Title: TARS1 – threonine--tRNA ligase, Macaca mulatta

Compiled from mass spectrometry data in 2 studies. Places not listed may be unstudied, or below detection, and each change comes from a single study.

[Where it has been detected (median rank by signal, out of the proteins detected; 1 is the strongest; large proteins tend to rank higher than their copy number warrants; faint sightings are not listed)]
seminal plasma  #410 of 1600 (1 study)
duodenum  #840 of 5900 (1 study)
liver  #890 of 4900 (1 study)
hippocampus  #1200 of 5800 (1 study)
lung  #1300 of 6200 (1 study)
supramarginal gyrus  #1700 of 6200 (1 study)
uterus  #1700 of 4800 (1 study)
facial skin  #1500 of 3400 (1 study)